# I79_013072 Cold shock domain-containing protein E1 in Cricetulus griseus

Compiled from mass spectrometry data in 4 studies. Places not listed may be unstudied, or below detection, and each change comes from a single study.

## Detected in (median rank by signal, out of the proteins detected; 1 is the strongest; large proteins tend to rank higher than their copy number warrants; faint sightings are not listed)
* CHO-K1 cells  #1400 of 4400 (3 studies, 1000 to 1600)
* CHO-K1GS cells  #2000 of 4700 (1 study)

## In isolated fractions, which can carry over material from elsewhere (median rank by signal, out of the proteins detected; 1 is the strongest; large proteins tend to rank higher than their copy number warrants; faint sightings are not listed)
* CHO cells, subcellular fractions pooled  #790 of 4600 (1 study)